== Small molecules identified by library matching in cultures of Streptomyces sp. strain KL118A ==

Streptomyces sp. KL118A is one of a collection of actinobacteria isolated in Mexico. Cultures were analysed by liquid chromatography–tandem mass spectrometry. Compounds were named by matching their fragment spectra to public reference libraries. Streptomyces are filamentous soil bacteria well known for producing antibiotics and other specialized metabolites.

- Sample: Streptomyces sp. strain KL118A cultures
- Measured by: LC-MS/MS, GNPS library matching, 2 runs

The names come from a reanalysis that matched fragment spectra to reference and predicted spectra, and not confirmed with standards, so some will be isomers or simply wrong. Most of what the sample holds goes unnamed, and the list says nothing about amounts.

- Furaquinocin C  identified in 1 of 2 runs
- Phenazine-1-carboxamide  identified in 1 of 2 runs

Both matches are specialized metabolites of a kind typical of Streptomyces. Furaquinocins are meroterpenoid naphthoquinones first described from this genus, and phenazine-1-carboxamide is a redox-active phenazine antibiotic. Library matching identifies only a small fraction of what a culture produces, so many metabolites of this strain are likely not detected here.